# VTG1 Vitellogenin-1 in Gallus gallus [A0A1D5NUW2]

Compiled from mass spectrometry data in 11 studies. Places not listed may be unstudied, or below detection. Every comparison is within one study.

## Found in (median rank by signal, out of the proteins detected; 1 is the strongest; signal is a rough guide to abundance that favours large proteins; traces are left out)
- egg yolk — no. 3 of 58 (1 study)
- blood serum — no. 8 of 29 (1 study)
- egg vitelline membrane — no. 26 of 120 (1 study)
- upper beak epithelium — no. 360 of 1500 (1 study)
- brain — no. 1000 of 6300 (1 study)
- skeletal muscle — no. 520 of 1000 (1 study)

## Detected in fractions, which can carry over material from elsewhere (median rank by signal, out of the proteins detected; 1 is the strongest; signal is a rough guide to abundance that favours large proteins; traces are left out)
- egg yolk, extracellular vesicles — no. 5 of 290 (2 studies)
- wastewater, soluble fraction (Homo sapiens with Sus scrofa with Gallus gallus with Bos taurus with Rattus norvegicus with Mus musculus) — no. 96 of 620 (1 study)

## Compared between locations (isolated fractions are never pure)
- migrasomes (collagen) vs cell body, in Gallus gallus embryo cells: 2.5-fold higher (n=3)

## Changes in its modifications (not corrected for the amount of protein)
- S1613+S1614 phosphorylation (A0A1D5NUW2): diapause (cold storage at 16 °C for about a week) vs fresh, in chicken embryos (blastoderm): 1.5-fold higher (n=3)
- S1613+S1614 phosphorylation (A0A1D5NUW2): 4 h incubation at 37.8 °C vs diapause, in chicken embryos (blastoderm): 1.5-fold lower (n=3)
- S1613+S1614+S1615 phosphorylation (A0A1D5NUW2): 4 h incubation at 37.8 °C vs diapause, in chicken embryos (blastoderm): 1.4-fold lower (n=3)
- S1615 phosphorylation (A0A1D5NUW2): diapause (cold storage at 16 °C for about a week) vs fresh, in chicken embryos (blastoderm): 1.6-fold higher (n=3)
- S1615 phosphorylation (A0A1D5NUW2): 4 h incubation at 37.8 °C vs diapause, in chicken embryos (blastoderm): 1.5-fold lower (n=3)